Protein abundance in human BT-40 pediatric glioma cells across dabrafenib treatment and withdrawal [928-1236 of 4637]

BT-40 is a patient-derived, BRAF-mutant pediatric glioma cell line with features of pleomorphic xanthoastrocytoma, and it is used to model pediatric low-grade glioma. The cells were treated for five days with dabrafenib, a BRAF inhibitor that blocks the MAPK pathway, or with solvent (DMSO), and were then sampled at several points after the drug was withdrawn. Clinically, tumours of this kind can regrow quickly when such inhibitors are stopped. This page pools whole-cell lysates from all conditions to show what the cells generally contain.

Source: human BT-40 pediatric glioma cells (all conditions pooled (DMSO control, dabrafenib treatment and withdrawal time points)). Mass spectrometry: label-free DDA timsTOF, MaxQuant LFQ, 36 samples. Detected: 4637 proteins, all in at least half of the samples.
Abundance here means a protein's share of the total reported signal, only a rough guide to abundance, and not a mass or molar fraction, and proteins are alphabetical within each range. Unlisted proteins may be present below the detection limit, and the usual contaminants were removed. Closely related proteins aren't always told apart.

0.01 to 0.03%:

| Symbol | Description |
| --- | --- |
| AAAS | Aladin |
| AARS2 | Alanine--tRNA ligase, mitochondrial |
| ABHD10 | Palmitoyl-protein thioesterase ABHD10, mitochondrial |
| ACAA2 | 3-ketoacyl-CoA thiolase, mitochondrial |
| ACOT9 | Acyl-coenzyme A thioesterase 9, mitochondrial |
| ACY1 | Aminoacylase-1 |
| ADAMTS4 | A disintegrin and metalloproteinase with thrombospondin motifs 4 |
| ADD1 | Alpha-adducin |
| ADI1 | Acireductone dioxygenase |
| AGFG1 | Arf-GAP domain and FG repeat-containing protein 1 |
| AK1 | Adenylate kinase isoenzyme 1 |
| AKAP12 | A-kinase anchor protein 12 |
| AKR1C3 | Aldo-keto reductase family 1 member C3 |
| AKR7A2 | Aflatoxin B1 aldehyde reductase member 2 |
| ALDH18A1 | Delta-1-pyrroline-5-carboxylate synthase |
| ANP32E | Acidic leucine-rich nuclear phosphoprotein 32 family member E |
| ANXA13 | Annexin A13 |
| ANXA4 | Annexin A4 |
| AP2A1 | AP-2 complex subunit alpha-1 |
| AP2M1 | AP-2 complex subunit mu |
| APMAP | Adipocyte plasma membrane-associated protein |
| APOO | MICOS complex subunit MIC26 |
| APRT | Adenine phosphoribosyltransferase |
| ARFIP1 | Arfaptin-1 |
| ARHGAP1 | Rho GTPase-activating protein 1 |
| ARHGAP17 | Rho GTPase-activating protein 17 |
| ARHGEF2 | Rho guanine nucleotide exchange factor 2 |
| ARPC1A | Actin-related protein 2/3 complex subunit 1A |
| ARPC5 | Actin-related protein 2/3 complex subunit 5 |
| ATAD3A | ATPase family AAA domain-containing protein 3A |
| ATP5MF | ATP synthase F(0) complex subunit f, mitochondrial |
| ATP6V1A | V-type proton ATPase catalytic subunit A |
| ATP6V1B2 | V-type proton ATPase subunit B, brain isoform |
| BAG2 | BAG family molecular chaperone regulator 2 |
| BAG3 | BAG family molecular chaperone regulator 3 |
| BAX | Apoptosis regulator BAX |
| BCAP31 | B-cell receptor-associated protein 31 |
| CAPN1 | Calpain-1 catalytic subunit |
| CAPZA2 | F-actin-capping protein subunit alpha-2 |
| CARS1 | Cysteine--tRNA ligase, cytoplasmic |
| CAVIN3 | Caveolae-associated protein 3 |
| CBFB | Core-binding factor subunit beta |
| CBX1 | Chromobox protein homolog 1 |
| CCAR2 | Cell cycle and apoptosis regulator protein 2 |
| CCDC47 | PAT complex subunit CCDC47 |
| CD70 | CD70 antigen |
| CDC37 | Hsp90 co-chaperone Cdc37 |
| CDC5L | Cell division cycle 5-like protein |
| CDK1 | Cyclin-dependent kinase 1 |
| CENPV | Centromere protein V |
| CEP170 | Centrosomal protein of 170 kDa |
| CHORDC1 | Cysteine and histidine-rich domain-containing protein 1 |
| CKAP5 | Cytoskeleton-associated protein 5 |
| CLNS1A | Methylosome subunit pICln |
| CLPTM1 | Putative lipid scramblase CLPTM1 |
| CLTA | Clathrin light chain A |
| CNDP2 | Cytosolic non-specific dipeptidase |
| CNP | 2',3'-cyclic-nucleotide 3'-phosphodiesterase |
| COA4 | Cytochrome c oxidase assembly factor 4 homolog, mitochondrial |
| COL6A2 | Collagen alpha-2(VI) chain |
| COPS2 | COP9 signalosome complex subunit 2 |
| COPS4 | COP9 signalosome complex subunit 4 |
| COPS8 | COP9 signalosome complex subunit 8 |
| CORO1B | Coronin-1B |
| COX20 | Cytochrome c oxidase assembly protein COX20, mitochondrial |
| CPNE3 | Copine-3 |
| CPT1A | Carnitine O-palmitoyltransferase 1, liver isoform |
| CRTAP | Cartilage-associated protein |
| CSDE1 | Cold shock domain-containing protein E1 |
| CSNK2A1 | Casein kinase II subunit alpha |
| CSNK2B | Casein kinase II subunit beta |
| CTNNA1 | Catenin alpha-1 |
| CTSL | Procathepsin L |
| CUTA | Protein CutA |
| CYB5A | Cytochrome b5 |
| CYB5B | Cytochrome b5 type B |
| CYFIP1 | Cytoplasmic FMR1-interacting protein 1 |
| CZIB | CXXC motif containing zinc binding protein |
| DDB1 | DNA damage-binding protein 1 |
| DDOST | Dolichyl-diphosphooligosaccharide--protein glycosyltransferase 48 kDa subunit |
| DDRGK1 | DDRGK domain-containing protein 1 |
| DDX19A | ATP-dependent RNA helicase DDX19A |
| DDX39A | ATP-dependent RNA helicase DDX39A |
| DDX5 | Probable ATP-dependent RNA helicase DDX5 |
| DFFA | DNA fragmentation factor subunit alpha |
| DIABLO | Diablo IAP-binding mitochondrial protein |
| DNM1L | Dynamin-1-like protein |
| DNMT1 | DNA (cytosine-5)-methyltransferase 1 |
| DNPEP | Aspartyl aminopeptidase |
| DPP9 | Dipeptidyl peptidase 9 |
| DYNC1LI1 | Cytoplasmic dynein 1 light intermediate chain 1 |
| DYNC1LI2 | Cytoplasmic dynein 1 light intermediate chain 2 |
| ECI2 | Enoyl-CoA delta isomerase 2 |
| EHD2 | EH domain-containing protein 2 |
| EIF2AK2 | Interferon-induced, double-stranded RNA-activated protein kinase |
| EIF3E | Eukaryotic translation initiation factor 3 subunit E |
| EIF3F | Eukaryotic translation initiation factor 3 subunit F |
| EIF3K | Eukaryotic translation initiation factor 3 subunit K |
| EIF3L | Eukaryotic translation initiation factor 3 subunit L |
| EIF4A3 | Eukaryotic initiation factor 4A-III |
| EIF6 | Eukaryotic translation initiation factor 6 |
| ELOB | Elongin-B |
| ENG | Endoglin |
| ETHE1 | Persulfide dioxygenase ETHE1, mitochondrial |
| FAM120A | Constitutive coactivator of PPAR-gamma-like protein 1 |
| FARSA | Phenylalanine--tRNA ligase alpha subunit |
| FAU | Ubiquitin-like FUBI-ribosomal protein eS30 fusion protein |
| FBLIM1 | Filamin-binding LIM protein 1 |
| FEN1 | Flap endonuclease 1 |
| FKBP15 | FK506-binding protein 15 |
| FXN | Frataxin, mitochondrial |
| GATD3 | Glutamine amidotransferase-like class 1 domain-containing protein 3, mitochondrial |
| GCLM | Glutamate--cysteine ligase regulatory subunit |
| GCN1 | Stalled ribosome sensor GCN1 |
| GGH | Gamma-glutamyl hydrolase |
| GLOD4 | Glyoxalase domain-containing protein 4 |
| GLRX3 | Glutaredoxin-3 |
| GLS | Glutaminase kidney isoform, mitochondrial |
| GMPS | GMP synthase [glutamine-hydrolyzing] |
| GON7 | EKC/KEOPS complex subunit GON7 |
| GSPT1 | Eukaryotic peptide chain release factor GTP-binding subunit ERF3A |
| GSR | Glutathione reductase, mitochondrial |
| GSS | Glutathione synthetase |
| GYG1 | Glycogenin-1 |
| HDAC2 | Histone deacetylase 2 |
| HDHD5 | Haloacid dehalogenase-like hydrolase domain-containing 5 |
| HELZ2 | 3'-5' exoribonuclease HELZ2 |
| HIBCH | 3-hydroxyisobutyryl-CoA hydrolase, mitochondrial |
| HK1 | Hexokinase-1 |
| HMGA2 | High mobility group protein HMGI-C |
| HYPK | Huntingtin-interacting protein K |
| IARS2 | Isoleucine--tRNA ligase, mitochondrial |
| IFITM1/IFITM2 | Interferon-induced transmembrane protein 1 |
| IGF2BP3 | Insulin-like growth factor 2 mRNA-binding protein 3 |
| IMPA1 | Inositol monophosphatase 1 |
| INF2 | Inverted formin-2 |
| JPT1 | Jupiter microtubule associated homolog 1 |
| LAMC1 | Laminin subunit gamma-1 |
| LAMTOR1 | Ragulator complex protein LAMTOR1 |
| LAMTOR5 | Ragulator complex protein LAMTOR5 |
| LANCL1 | Glutathione S-transferase LANCL1 |
| LASP1 | LIM and SH3 domain protein 1 |
| LIMA1 | LIM domain and actin-binding protein 1 |
| LPXN | Leupaxin |
| LTA4H | Leukotriene A-4 hydrolase |
| LUC7L2 | Putative RNA-binding protein Luc7-like 2 |
| MACF1 | Microtubule-actin cross-linking factor 1, isoforms 1/2/3/4/5 |
| MAN2B1 | Lysosomal alpha-mannosidase |
| MAP1S | Microtubule-associated protein 1S |
| MCM2 | DNA replication licensing factor MCM2 |
| MCM4 | DNA replication licensing factor MCM4 |
| MCM7 | DNA replication licensing factor MCM7 |
| MGST3 | Glutathione S-transferase 3, mitochondrial |
| MINPP1 | Multiple inositol polyphosphate phosphatase 1 |
| MOGS | Mannosyl-oligosaccharide glucosidase |
| MTREX | Exosome RNA helicase MTR4 |
| MYG1 | MYG1 exonuclease |
| MYO1C | Unconventional myosin-Ic |
| NAP1L4 | Nucleosome assembly protein 1-like 4 |
| NAXE | NAD(P)H-hydrate epimerase |
| NBN | Nibrin |
| NCEH1 | Neutral cholesterol ester hydrolase 1 |
| NCKAP1 | Nck-associated protein 1 |
| NDUFA10 | NADH dehydrogenase [ubiquinone] 1 alpha subcomplex subunit 10, mitochondrial |
| NDUFB4 | NADH dehydrogenase [ubiquinone] 1 beta subcomplex subunit 4 |
| NDUFC2/NDUFC2-KCTD14 | NADH dehydrogenase [ubiquinone] 1 subunit C2 |
| NDUFS1 | NADH-ubiquinone oxidoreductase 75 kDa subunit, mitochondrial |
| NIPSNAP2 | Protein NipSnap homolog 2 |
| NOP2 | 28S rRNA (cytosine(4447)-C(5))-methyltransferase |
| NPEPPS | Puromycin-sensitive aminopeptidase |
| NUDT2 | Bis(5'-nucleosyl)-tetraphosphatase [asymmetrical] |
| NUP107 | Nuclear pore complex protein Nup107 |
| NUP93 | Nuclear pore complex protein Nup93 |
| OCIAD1 | OCIA domain-containing protein 1 |
| PAFAH1B2 | Platelet-activating factor acetylhydrolase IB subunit alpha2 |
| PARVB | Beta-parvin |
| PBDC1 | Protein PBDC1 |
| PCMT1 | Protein-L-isoaspartate(D-aspartate) O-methyltransferase |
| PDAP1 | 28 kDa heat- and acid-stable phosphoprotein |
| PDLIM4 | PDZ and LIM domain protein 4 |
| PDP1 | [Pyruvate dehydrogenase [acetyl-transferring]]-phosphatase 1, mitochondrial |
| PFDN4 | Prefoldin subunit 4 |
| PFDN5 | Prefoldin subunit 5 |
| PFKL | ATP-dependent 6-phosphofructokinase, liver type |
| PFKM | ATP-dependent 6-phosphofructokinase, muscle type |
| PIN1 | Peptidyl-prolyl cis-trans isomerase NIMA-interacting 1 |
| PITPNB | Phosphatidylinositol transfer protein beta isoform |
| PLAA | Phospholipase A-2-activating protein |
| PLAU | Urokinase-type plasminogen activator |
| PLCG1 | 1-phosphatidylinositol 4,5-bisphosphate phosphodiesterase gamma-1 |
| PLEKHF1 | Pleckstrin homology domain-containing family F member 1 |
| PLOD3 | Multifunctional procollagen lysine hydroxylase and glycosyltransferase LH3 |
| PNPO | Pyridoxine-5'-phosphate oxidase |
| POGLUT3 | Protein O-glucosyltransferase 3 |
| PPIL3 | Peptidyl-prolyl cis-trans isomerase-like 3 |
| PPP1R12A | Protein phosphatase 1 regulatory subunit 12A |
| PPP4R2 | Serine/threonine-protein phosphatase 4 regulatory subunit 2 |
| PRDX3 | Thioredoxin-dependent peroxide reductase, mitochondrial |
| PREP | Prolyl endopeptidase |
| PRMT5 | Protein arginine N-methyltransferase 5 |
| PSMB8 | Proteasome subunit beta type-8 |
| PSMD12 | 26S proteasome non-ATPase regulatory subunit 12 |
| PSMD5 | 26S proteasome non-ATPase regulatory subunit 5 |
| PSMD8 | 26S proteasome non-ATPase regulatory subunit 8 |
| PSME3 | Proteasome activator complex subunit 3 |
| PTGR1 | Prostaglandin reductase 1 |
| PTPRF | Receptor-type tyrosine-protein phosphatase F |
| PTRH2 | Peptidyl-tRNA hydrolase 2, mitochondrial |
| QARS1 | Glutamine--tRNA ligase |
| QPRT | Nicotinate-nucleotide pyrophosphorylase [carboxylating] |
| RAD50 | DNA repair protein RAD50 |
| RALB | Ras-related protein Ral-B |
| RAP1GDS1 | Rap1 GTPase-GDP dissociation stimulator 1 |
| RASA1 | Ras GTPase-activating protein 1 |
| RBBP7 | Histone-binding protein RBBP7 |
| RBM25 | RNA-binding protein 25 |
| RBM39 | RNA-binding protein 39 |
| RDX | Radixin |
| RGS10 | Regulator of G-protein signaling 10 |
| RGS14 | Regulator of G-protein signaling 14 |
| RIGI | Antiviral innate immune response receptor RIG-I |
| RNPEP | Aminopeptidase B |
| RNPS1 | RNA-binding protein with serine-rich domain 1 |
| RPA2 | Replication protein A 32 kDa subunit |
| RPL22 | Large ribosomal subunit protein eL22 |
| RSU1 | Ras suppressor protein 1 |
| RTRAF | RNA transcription, translation and transport factor protein |
| S100A16 | Protein S100-A16 |
| SAMM50 | Sorting and assembly machinery component 50 homolog |
| SARS1 | Serine--tRNA ligase, cytoplasmic |
| SCFD1 | Sec1 family domain-containing protein 1 |
| SDCBP | Syntenin-1 |
| SDHA | Succinate dehydrogenase [ubiquinone] flavoprotein subunit, mitochondrial |
| SEC24C | Protein transport protein Sec24C |
| SEC61A1 | Protein transport protein Sec61 subunit alpha isoform 1 |
| SEC63 | Translocation protein SEC63 homolog |
| SEPTIN9 | Septin-9 |
| SERPINE1 | Plasminogen activator inhibitor 1 |
| SF3A1 | Splicing factor 3A subunit 1 |
| SFXN3 | Sideroflexin-3 |
| SH3BGRL | Adapter SH3BGRL |
| SH3GL1 | Endophilin-A2 |
| SKIC8 | Superkiller complex protein 8 |
| SLC25A11 | Mitochondrial 2-oxoglutarate/malate carrier protein |
| SLC25A13 | Electrogenic aspartate/glutamate antiporter SLC25A13, mitochondrial |
| SLC25A22 | Mitochondrial glutamate carrier 1 |
| SLK | STE20-like serine/threonine-protein kinase |
| SMARCC2 | SWI/SNF complex subunit SMARCC2 |
| SMC2 | Structural maintenance of chromosomes protein 2 |
| SNRPA1 | U2 small nuclear ribonucleoprotein A' |
| SNRPD1 | Small nuclear ribonucleoprotein Sm D1 |
| SNRPD3 | Small nuclear ribonucleoprotein Sm D3 |
| SNTB2 | Beta-2-syntrophin |
| SNX2 | Sorting nexin-2 |
| SNX3 | Sorting nexin-3 |
| SOD1 | Superoxide dismutase [Cu-Zn] |
| SORD | Sorbitol dehydrogenase |
| SP100 | Nuclear autoantigen Sp-100 |
| SPAG9 | C-Jun-amino-terminal kinase-interacting protein 4 |
| SPATS2L | SPATS2-like protein |
| SPCS2 | Signal peptidase complex subunit 2 |
| SPTLC1 | Serine palmitoyltransferase 1 |
| SQSTM1 | Sequestosome-1 |
| SRRM1 | Serine/arginine repetitive matrix protein 1 |
| SRRM2 | Serine/arginine repetitive matrix protein 2 |
| SSBP1 | Single-stranded DNA-binding protein, mitochondrial |
| STAM | Signal transducing adapter molecule 1 |
| SUB1 | Activated RNA polymerase II transcriptional coactivator p15 |
| SUCLG2 | Succinate--CoA ligase [GDP-forming] subunit beta, mitochondrial |
| SUPT16H | FACT complex subunit SPT16 |
| TARDBP | TAR DNA-binding protein 43 |
| TBCA | Tubulin-specific chaperone A |
| THSD4 | Thrombospondin type-1 domain-containing protein 4 |
| TIAL1 | Nucleolysin TIAR |
| TIMM13 | Mitochondrial import inner membrane translocase subunit Tim13 |
| TIMP1 | Metalloproteinase inhibitor 1 |
| TIMP3 | Metalloproteinase inhibitor 3 |
| TMED2 | Transmembrane emp24 domain-containing protein 2 |
| TMX3 | Protein disulfide-isomerase TMX3 |
| TNPO2 | Transportin-2 |
| TOMM34 | Mitochondrial import receptor subunit TOM34 |
| TOMM70 | Mitochondrial import receptor subunit TOM70 |
| TOP1 | DNA topoisomerase 1 |
| TPR | Nucleoprotein TPR |
| TRAP1 | Heat shock protein 75 kDa, mitochondrial |
| TRIM25 | E3 ubiquitin/ISG15 ligase TRIM25 |
| TRMT10C | tRNA methyltransferase 10 homolog C |
| TWF1 | Twinfilin-1 |
| TXLNA | Alpha-taxilin |
| UBA3 | NEDD8-activating enzyme E1 catalytic subunit |
| UBA6 | Ubiquitin-like modifier-activating enzyme 6 |
| UBR4 | E3 ubiquitin-protein ligase UBR4 |
| UPF1 | Regulator of nonsense transcripts 1 |
| UPP1 | Uridine phosphorylase 1 |
| UQCR10 | Cytochrome b-c1 complex subunit 9 |
| VAMP3 | Vesicle-associated membrane protein 3 |
| VAT1L | Synaptic vesicle membrane protein VAT-1 homolog-like |
| VPS13C | Intermembrane lipid transfer protein VPS13C |
| VPS26A | Vacuolar protein sorting-associated protein 26A |
| VPS28 | Vacuolar protein sorting-associated protein 28 homolog |
| VTA1 | Vacuolar protein sorting-associated protein VTA1 homolog |
| WDR82 | WD repeat-containing protein 82 |
| XIAP | E3 ubiquitin-protein ligase XIAP |
| XPNPEP1 | Xaa-Pro aminopeptidase 1 |
| XPO7 | Exportin-7 |
| XRN2 | 5'-3' exoribonuclease 2 |
| YAP1 | Transcriptional coactivator YAP1 |
| YTHDF3 | YTH domain-containing family protein 3 |
| YWHAB | 14-3-3 protein beta/alpha |